Title: CSN4 (COP9 signalosome complex subunit 4), Arabidopsis thaliana

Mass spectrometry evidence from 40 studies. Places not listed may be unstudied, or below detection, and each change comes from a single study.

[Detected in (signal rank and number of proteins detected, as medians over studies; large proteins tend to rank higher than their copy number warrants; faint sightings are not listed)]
- cell suspension culture	#850 of 4800 (1 study)
- leaf epidermis (Arabidopsis thaliana with Fusarium graminearum)	#1000 of 3600 (1 study)
- cultured cells	#1000 of 3500 (3 studies, 890 to 1500)
- whole plant	#1600 of 4900 (3 studies, 780 to 1800)
- seed	#2000 of 7800 (1 study)
- seedling	#1700 of 4700 (15 studies, middle half 1300 to 2000)
- root	#1900 of 5700 (6 studies, 1000 to 2500)
- leaf	#1700 of 3100 (4 studies, 1300 to 1900)
- dry seed	#1700 of 2800 (1 study)
- mature pollen	#2000 of 3700 (1 study)
- shoot	#2400 of 5200 (4 studies, 1600 to 3400)
- leaf epidermis	#2000 of 3700 (1 study)

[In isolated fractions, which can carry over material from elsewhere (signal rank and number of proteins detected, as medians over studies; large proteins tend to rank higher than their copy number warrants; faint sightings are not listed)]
- cell suspension culture, soluble fraction	#360 of 6000 (1 study)
- seed, monosomes	#1500 of 5900 (1 study)

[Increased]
- carbon starvation vs control with carbon, in atg5 knockout, in Arabidopsis thaliana plants: 1.6-fold (n=4)

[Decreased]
- imbibed (48 h) vs after-ripened seeds, monosomal fraction, in seeds of Arabidopsis thaliana accession Cvi-0: 2.1-fold (n=3)

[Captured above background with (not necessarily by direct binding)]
- 3HA-FBW2 pull-down in ago1-27 mutant vs Col-0 control, in anti-HA immunoprecipitates from Arabidopsis thaliana seedlings: quantified only in FBW2 in ago1-27 (n=4)
- 5PCP-InsP5 bead pull-down vs control beads, in shoots of 3-week-old Arabidopsis thaliana seedlings: quantified only in InsP7 analog beads (n=2)